**Protein content of saline-infused Ldlr-deficient mouse aorta (rows 1–229 of 917)**

Male Ldlr-/- mice on a C57BL/6J background received saline from an osmotic minipump for 14 or 28 days, as controls for angiotensin II infusion. The aorta was divided into eight segments from arch to infrarenal region, and all segments are combined here.

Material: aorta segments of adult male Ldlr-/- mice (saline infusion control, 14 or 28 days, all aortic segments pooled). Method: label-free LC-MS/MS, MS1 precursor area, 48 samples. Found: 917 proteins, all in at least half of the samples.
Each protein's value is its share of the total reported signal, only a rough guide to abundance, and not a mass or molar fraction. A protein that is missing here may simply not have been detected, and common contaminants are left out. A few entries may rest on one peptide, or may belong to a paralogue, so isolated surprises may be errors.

| Rank | Gene name | Description | Share (ppm) |
| --- | --- | --- | --- |
| 1 | haemaglobin | Alpha globin 1 | 220000 |
| 2 | Alb | Albumin | 65000 |
| 3 | Tagln | Transgelin | 62000 |
| 4 | Vim | Vimentin | 26000 |
| 5 | Csrp1 | Cysteine and glycine-rich protein 1 | 18000 |
| 6 | Hbbt1 | Beta-globin | 18000 |
| 7 | Ppia | Peptidyl-prolyl cis-trans isomerase A | 12000 |
| 8 | Tagln2 | Transgelin-2 | 12000 |
| 9 | Gapdh | Glyceraldehyde-3-phosphate dehydrogenase | 11000 |
| 10 | Dstn | Destrin | 11000 |
| 11 | Cnn1 | Calponin-1 | 11000 |
| 12 | Acta2 | Actin, aortic smooth muscle | 11000 |
| 13 | Csrp2 | Cysteine and glycine-rich protein 2 | 8700 |
| 14 | Lpp | Lipoma-preferred partner homolog | 6600 |
| 15 | Actb | Actin, cytoplasmic 1 | 6200 |
| 16 | Myl9 | Myosin regulatory light polypeptide 9 | 6100 |
| 17 | Hbb-b2 | Hemoglobin subunit beta-2 | 6000 |
| 18 | Lum | Lumican | 5900 |
| 19 | Fabp4 | Fatty acid-binding protein, adipocyte | 5500 |
| 20 | Vcl | Vinculin | 5400 |
| 21 | Fbln5 | Fibulin-5 | 5400 |
| 22 | Atp5f1b | ATP synthase F(1) complex catalytic subunit beta, mitochondrial | 5300 |
| 23 | Apoa1 | Apolipoprotein A-I | 4700 |
| 24 | Hspb1 | Heat shock protein beta-1 | 4600 |
| 25 | Eef1a1 | Elongation factor 1-alpha 1 | 4600 |
| 26 | Ywhaz | 14-3-3 protein zeta/delta | 4300 |
| 27 | Zyx | Zyxin | 4300 |
| 28 | Ca3 | Carbonic anhydrase 3 | 4000 |
| 29 | Dcn | Decorin | 3900 |
| 30 | Aoc3 | Amine oxidase [copper-containing] 3 | 3600 |
| 31 | Fhl1 | Four and a half LIM domains 1, isoform CRA_b | 3400 |
| 32 | Gsn | Gelsolin | 3200 |
| 33 | Serpina3k | Serine protease inhibitor A3K | 3100 |
| 34 | Ahsg | Alpha-2-HS-glycoprotein | 3100 |
| 35 | Eno1 | Alpha-enolase | 2900 |
| 36 | Prdx2 | Peroxiredoxin-2 | 2900 |
| 37 | Anxa2 | Annexin A2 | 2800 |
| 38 | Aco2 | Aconitate hydratase, mitochondrial | 2800 |
| 39 | Cavin1 | Caveolae-associated protein 1 | 2800 |
| 40 | Pdlim1 | PDZ and LIM domain protein 1 | 2700 |
| 41 | Col18a1 | Collagen alpha-1(XVIII) chain | 2600 |
| 42 | Lgals1 | Galectin-1 | 2600 |
| 43 | Hist1h2bp | Histone H2B type 1-P | 2500 |
| 44 | Atp5f1a | ATP synthase F(1) complex subunit alpha, mitochondrial | 2500 |
| 45 | Pfn1 | Profilin-1 | 2500 |
| 46 | Prdx1 | Peroxiredoxin-1 | 2500 |
| 47 | Aldoa | Fructose-bisphosphate aldolase | 2400 |
| 48 | Tpi1 | Triosephosphate isomerase | 2300 |
| 49 | Bgn | Biglycan | 2200 |
| 50 | Crip2 | Cysteine-rich protein 2 | 2200 |
| 51 | Ahnak | Protein Ahnak | 2200 |
| 52 | Serpina1e | Alpha-1-antitrypsin 1-5 | 2200 |
| 53 | Hspa8 | Heat shock cognate 71 kDa protein | 2200 |
| 54 | Arhgdia | Rho GDP-dissociation inhibitor 1 | 2100 |
| 55 | Lmna | Prelamin-A/C | 2000 |
| 56 | Gstp1 | Glutathione S-transferase P 1 | 2000 |
| 57 | Hspa5 | Endoplasmic reticulum chaperone BiP | 2000 |
| 58 | Cfl1 | Cofilin-1 | 2000 |
| 59 | Wdr1 | WD repeat-containing protein 1 | 2000 |
| 60 | Gstm1 | Glutathione S-transferase Mu 1 | 2000 |
| 61 | H4c1 | Histone H4 | 1900 |
| 62 | Myh11 | Myosin-11 | 1900 |
| 63 | Ttr | Transthyretin | 1800 |
| 64 | Mdh2 | Malate dehydrogenase, mitochondrial | 1800 |
| 65 | Itgb1 | Integrin beta-1 | 1800 |
| 66 | Pdlim7 | PDZ and LIM domain protein 7 | 1800 |
| 67 | Stau1 | Double-stranded RNA-binding protein Staufen homolog 1 | 1800 |
| 68 | Mfge8 | Lactadherin | 1800 |
| 69 | Ltbp4 | Latent-transforming growth factor beta-binding protein 4 | 1800 |
| 70 | Hpx | Hemopexin | 1800 |
| 71 | Hist2h2aa1 | Histone H2A type 2-A | 1800 |
| 72 | Actn1 | Alpha actinin 1a | 1800 |
| 73 | Anxa5 | Annexin A5 | 1800 |
| 74 | Cox6a1 | Cytochrome c oxidase subunit 6A, mitochondrial | 1700 |
| 75 | Anxa1 | Annexin A1 | 1700 |
| 76 | Pdia3 | Protein disulfide-isomerase A3 | 1700 |
| 77 | Ehd2 | EH domain-containing protein 2 | 1700 |
| 78 | Mdh1 | Malate dehydrogenase, cytoplasmic | 1700 |
| 79 | Dpysl2 | Dihydropyrimidinase-related protein 2 | 1600 |
| 80 | Tubb5 | Tubulin beta-5 chain | 1600 |
| 81 | Pdlim3 | PDZ and LIM domain protein 3 | 1600 |
| 82 | Pgam1 | Phosphoglycerate mutase 1 | 1600 |
| 83 | Tubb4b | Tubulin beta-4B chain | 1600 |
| 84 | Mylk | Myosin light chain kinase, smooth muscle | 1600 |
| 85 | Ckb | Creatine kinase B-type | 1600 |
| 86 | Aldh2 | Aldehyde dehydrogenase, mitochondrial | 1600 |
| 87 | Tkt | Transketolase | 1500 |
| 88 | Tf | Serotransferrin | 1500 |
| 89 | Cnn3 | Calponin-3 | 1500 |
| 90 | Prelp | Prolargin | 1500 |
| 91 | Fblim1 | Filamin-binding LIM protein 1 | 1500 |
| 92 | Acaa2 | 3-ketoacyl-CoA thiolase, mitochondrial | 1500 |
| 93 | Rps27a | Ubiquitin-ribosomal protein eS31 fusion protein | 1500 |
| 94 | Cap1 | Adenylyl cyclase-associated protein 1 | 1400 |
| 95 | Hsp90ab1 | Heat shock protein HSP 90-beta | 1400 |
| 96 | Crip1 | Cysteine-rich protein 1 | 1400 |
| 97 | H3-5 | Histone H3.3C | 1400 |
| 98 | Txn | Thioredoxin | 1400 |
| 99 | Lmcd1 | LIM and cysteine-rich domains protein 1 | 1400 |
| 100 | Tln1 | Talin-1 | 1300 |
| 101 | Ywhae | 14-3-3 protein epsilon | 1300 |
| 102 | Pgk1 | Phosphoglycerate kinase 1 | 1300 |
| 103 | Sod3 | Extracellular superoxide dismutase [Cu-Zn] | 1300 |
| 104 | Ogn | Mimecan | 1300 |
| 105 | Calr | Calreticulin | 1300 |
| 106 | Smtn | Smoothelin | 1300 |
| 107 | Ywhaq | 14-3-3 protein theta | 1200 |
| 108 | Oxct1 | Succinyl-CoA:3-ketoacid coenzyme A transferase 1, mitochondrial | 1200 |
| 109 | Hspd1 | 60 kDa heat shock protein, mitochondrial | 1200 |
| 110 | Etfa | Electron transfer flavoprotein subunit alpha, mitochondrial | 1200 |
| 111 | Cald1 | Protein Cald1 | 1200 |
| 112 | S100a6 | Protein S100-A6 | 1200 |
| 113 | Uqcrc1 | Cytochrome b-c1 complex subunit 1, mitochondrial | 1200 |
| 114 | Cdh13 | Cadherin-13 | 1200 |
| 115 | Etfb | Electron transfer flavoprotein subunit beta | 1200 |
| 116 | Tns1 | Tensin-1 | 1100 |
| 117 | Hint1 | Adenosine 5'-monophosphoramidase HINT1 | 1100 |
| 118 | Col1a1 | Collagen alpha-1(I) chain | 1100 |
| 119 | P4hb | Protein disulfide-isomerase | 1100 |
| 120 | Hspg2 | Basement membrane-specific heparan sulfate proteoglycan core protein | 1100 |
| 121 | Uchl1 | Ubiquitin carboxyl-terminal hydrolase isozyme L1 | 1100 |
| 122 | H1-4 | Histone H1.4 | 1100 |
| 123 | Acat1 | Acetyl-CoA acetyltransferase, mitochondrial | 1100 |
| 124 | Hsp90b1 | Endoplasmin | 1100 |
| 125 | Col1a2 | Collagen alpha-2(I) chain | 990 |
| 126 | Tgfb1i1 | Transforming growth factor beta-1-induced transcript 1 protein | 980 |
| 127 | Actn4 | Alpha-actinin-4 | 970 |
| 128 | Apoa4 | Apolipoprotein A-IV | 970 |
| 129 | Tuba4a | Tubulin alpha-4A chain | 930 |
| 130 | Gc | Vitamin D-binding protein | 920 |
| 131 | Cox5a | Cytochrome c oxidase subunit 5A, mitochondrial | 920 |
| 132 | Msn | Moesin | 910 |
| 133 | Apoe | Apolipoprotein E | 910 |
| 134 | S100a10 | Protein S100-A10 | 870 |
| 135 | Park7 | Parkinson disease protein 7 homolog | 870 |
| 136 | Fasn | Fatty acid synthase | 860 |
| 137 | Ca2 | Carbonic anhydrase 2 | 860 |
| 138 | Pebp1 | Phosphatidylethanolamine-binding protein 1 | 850 |
| 139 | H1-3 | Histone H1.3 | 850 |
| 140 | Bcam | Basal cell adhesion molecule | 850 |
| 141 | Pgm5 | Phosphoglucomutase-like protein 5 | 830 |
| 142 | Col6a1 | Collagen alpha-1(VI) chain | 830 |
| 143 | Aldh6a1 | Methylmalonate-semialdehyde/malonate-semialdehyde dehydrogenase [acylating], mitochondrial | 820 |
| 144 | Hist1h2ab | Histone H2A type 1 | 810 |
| 145 | Itga8 | Integrin alpha-8 | 790 |
| 146 | Acadl | Long-chain specific acyl-CoA dehydrogenase, mitochondrial | 790 |
| 147 | Acadm | Medium-chain specific acyl-CoA dehydrogenase, mitochondrial | 770 |
| 148 | Rbp1 | Retinol-binding protein 1 | 770 |
| 149 | Gpd1 | Glycerol-3-phosphate dehydrogenase [NAD(+)], cytoplasmic | 760 |
| 150 | Fgg | Fibrinogen gamma chain | 750 |
| 151 | Cox4i1 | Cytochrome c oxidase subunit 4 isoform 1, mitochondrial | 740 |
| 152 | Ywhag | 14-3-3 protein gamma | 740 |
| 153 | Eci1 | Enoyl-CoA delta isomerase 1, mitochondrial | 720 |
| 154 | Fn1 | Fibronectin | 720 |
| 155 | Hadhb | Trifunctional enzyme subunit beta, mitochondrial | 720 |
| 156 | Uqcrb | Cytochrome b-c1 complex subunit 7 | 720 |
| 157 | Fmo2 | Dimethylaniline monooxygenase [N-oxide-forming] 2 | 720 |
| 158 | Cd200 | OX-2 membrane glycoprotein | 710 |
| 159 | Aspn | Asporin | 710 |
| 160 | Serpinh1 | Serpin H1 | 710 |
| 161 | Cav1 | Caveolin-1 | 700 |
| 162 | Decr1 | 2,4-dienoyl-CoA reductase [(3E)-enoyl-CoA-producing], mitochondrial | 700 |
| 163 | Hadh | Hydroxyacyl-coenzyme A dehydrogenase, mitochondrial | 700 |
| 164 | Hspe1 | 10 kDa heat shock protein, mitochondrial | 690 |
| 165 | S100a11 | Protein S100-A11 | 690 |
| 166 | Mug1 | Murinoglobulin-1 | 690 |
| 167 | Cnn2 | Calponin-2 | 690 |
| 168 | Eif5a | Eukaryotic translation initiation factor 5A-1 | 680 |
| 169 | Gpx1 | Glutathione peroxidase 1 | 680 |
| 170 | Cavin3 | Caveolae-associated protein 3 | 680 |
| 171 | Mcam | Cell surface glycoprotein MUC18 | 670 |
| 172 | Sh3bgrl3 | SH3 domain-binding glutamic acid-rich-like protein 3 | 670 |
| 173 | Aebp1 | Adipocyte enhancer-binding protein 1 | 670 |
| 174 | Ywhah | 14-3-3 protein eta | 660 |
| 175 | Clu | Clusterin | 660 |
| 176 | Hadha | Trifunctional enzyme subunit alpha, mitochondrial | 650 |
| 177 | Vdac1 | Non-selective voltage-gated ion channel VDAC1 | 650 |
| 178 | Suclg1 | Succinate--CoA ligase [ADP/GDP-forming] subunit alpha, mitochondrial | 640 |
| 179 | Sh3bgrl | Adapter Sh3bgrl | 640 |
| 180 | Cyb5a | Cytochrome b5 | 630 |
| 181 | Plin4 | Perilipin-4 | 630 |
| 182 | Rsu1 | Ras suppressor protein 1 | 610 |
| 183 | Serpina1b | Alpha-1-antitrypsin 1-2 | 610 |
| 184 | Ighg1 | Ig gamma-1 chain C region, membrane-bound form | 610 |
| 185 | Tgm2 | Protein-glutamine gamma-glutamyltransferase 2 | 600 |
| 186 | Cs | Citrate synthase, mitochondrial | 600 |
| 187 | Hp | Haptoglobin | 600 |
| 188 | Glud1 | Glutamate dehydrogenase 1, mitochondrial | 600 |
| 189 | Esd | S-formylglutathione hydrolase | 600 |
| 190 | Fkbp1a | Peptidyl-prolyl cis-trans isomerase FKBP1A | 600 |
| 191 | Gdi2 | Rab GDP dissociation inhibitor beta | 600 |
| 192 | Hspa9 | Stress-70 protein, mitochondrial | 590 |
| 193 | Gm9242 | Uncharacterized protein | 570 |
| 194 | Serpinc1 | Antithrombin-III | 570 |
| 195 | Ighg2b | Immunoglobulin heavy constant gamma 2B | 570 |
| 196 | Tpm3 | Tropomyosin alpha-3 chain | 570 |
| 197 | Ptgis | Prostacyclin synthase | 570 |
| 198 | Idh3a | Isocitrate dehydrogenase [NAD] subunit alpha, mitochondrial | 560 |
| 199 | Tubb4a | Tubulin beta-4A chain | 560 |
| 200 | Pawr | PRKC apoptosis WT1 regulator protein | 560 |
| 201 | Vcp | Transitional endoplasmic reticulum ATPase | 560 |
| 202 | Gpi | Glucose-6-phosphate isomerase | 550 |
| 203 | Tpm2 | Tropomyosin beta chain | 550 |
| 204 | Hnrnpk | Heterogeneous nuclear ribonucleoprotein K | 550 |
| 205 | Col6a2 | Collagen alpha-2(VI) chain | 550 |
| 206 | Tuba1c | Tubulin alpha-1C chain | 540 |
| 207 | Gstm2 | Glutathione S-transferase Mu 2 | 540 |
| 208 | Blvrb | Flavin reductase (NADPH) | 540 |
| 209 | Atp5f1d | ATP synthase F(1) complex subunit delta, mitochondrial | 530 |
| 210 | Prdx5 | Peroxiredoxin-5, mitochondrial | 530 |
| 211 | Efemp1 | EGF-containing fibulin-like extracellular matrix protein 1 | 530 |
| 212 | Uqcrc2 | Cytochrome b-c1 complex subunit 2, mitochondrial | 520 |
| 213 | Mtco2 | Cytochrome c oxidase subunit 2 | 520 |
| 214 | Anxa3 | Annexin A3 | 520 |
| 215 | Ogdh | 2-oxoglutarate dehydrogenase complex component E1 | 520 |
| 216 | Pdia6 | Protein disulfide-isomerase A6 | 520 |
| 217 | Ak1 | Adenylate kinase isoenzyme 1 | 520 |
| 218 | Akr1b1 | Aldo-keto reductase family 1 member B1 | 520 |
| 219 | Fermt2 | Fermitin family homolog 2 | 510 |
| 220 | Capn2 | Calpain-2 catalytic subunit | 510 |
| 221 | Ldha | L-lactate dehydrogenase | 510 |
| 222 | Eef2 | Elongation factor 2 | 510 |
| 223 | Ighg2c | Protein Ighg2c | 510 |
| 224 | Apoa2 | Apolipoprotein A-II | 510 |
| 225 | Pdhb | Pyruvate dehydrogenase E1 component subunit beta, mitochondrial | 510 |
| 226 | Tppp3 | Tubulin polymerization-promoting protein family member 3 | 510 |
| 227 | Pdlim5 | PDZ and LIM domain protein 5 | 500 |
| 228 | Idh2 | Isocitrate dehydrogenase [NADP], mitochondrial | 500 |
| 229 | Cuta | Protein CutA | 500 |

The list is led by blood proteins (haemoglobin, albumin) and by vascular smooth muscle proteins (transgelin, calponin-1, smooth muscle actin, Myl9). Fabp4, Aoc3 and carbonic anhydrase 3 come from perivascular fat. Apolipoprotein A-I also ranks fairly high. The 48 replicates are the eight segments from each of only a few mice, not 48 separate animals.